**LMAN2, Lectin, mannose binding 2, Sus scrofa**

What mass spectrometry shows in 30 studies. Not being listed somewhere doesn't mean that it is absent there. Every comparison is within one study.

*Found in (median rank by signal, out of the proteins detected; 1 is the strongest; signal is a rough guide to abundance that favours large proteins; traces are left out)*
peripheral blood mononuclear cells; rank 29 of 2800 (1 study)
anterior pituitary cells; rank 160 of 6400 (1 study)
pancreas; rank 360 of 6500 (2 studies, 360 to 370)
granulosa cells; rank 280 of 3700 (2 studies, 150 to 400)
proximal colon; rank 340 of 3500 (1 study)
liver; rank 460 of 3700 (2 studies, 290 to 630)
pancreatic ductal organoids; rank 730 of 8300 (1 study)
endometrium; rank 720 of 5100 (1 study)
distal colon; rank 580 of 3200 (1 study)
IPEC-J2 cells (Sus scrofa with Salmonella enterica); rank 470 of 2100 (1 study)
longissimus dorsi muscle; rank 780 of 5100 (1 study)
breast; rank 530 of 2200 (1 study)
kidney; rank 710 of 3300 (1 study)
lung; rank 890 of 4600 (1 study)
IPEC-J2 cells; rank 600 of 2000 (1 study)
cecum; rank 900 of 3500 (1 study)
right ventricle; rank 1100 of 5000 (1 study)
lung; rank 1100 of 4200 (2 studies)
lung upper lobe; rank 910 of 2900 (1 study)
cerebrospinal fluid; rank 460 of 740 (1 study)
lung lower lobe; rank 960 of 3200 (1 study)
glomerulus; rank 640 of 1400 (1 study)
fermented sausage (Sus scrofa with Lactococcus lactis); rank 810 of 1900 (1 study)
right atrium; rank 1400 of 5200 (1 study)
skeletal muscle; rank 1100 of 3000 (1 study)
left ventricle; rank 1400 of 5000 (1 study)
left atrium; rank 1400 of 5200 (1 study)
jejunum; rank 1200 of 3500 (1 study)
jejunum (Sus scrofa domesticus with Porcine epidemic diarrhea virus); rank 710 of 1300 (1 study)
airway leukocytes; rank 990 of 2400 (1 study)
jejunum; rank 730 of 1300 (1 study)
heart; rank 1100 of 2400 (1 study)
caudate nucleus; rank 1700 of 5100 (1 study)
ileum; rank 1400 of 3300 (1 study)
cerebral cortex; rank 1700 of 4600 (1 study)
vocal fold; rank 1000 of 1600 (1 study)
heart left ventricle; rank 1800 of 3500 (1 study)
duodenum; rank 2200 of 3500 (1 study)

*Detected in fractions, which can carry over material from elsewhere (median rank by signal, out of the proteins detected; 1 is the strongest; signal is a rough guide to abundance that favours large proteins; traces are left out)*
gastric parietal cells, stimulation-associated vesicles; rank 150 of 2400 (1 study)
liver, microsomes; rank 260 of 1800 (1 study)
gastric parietal cells, tubulovesicles; rank 310 of 2400 (1 study)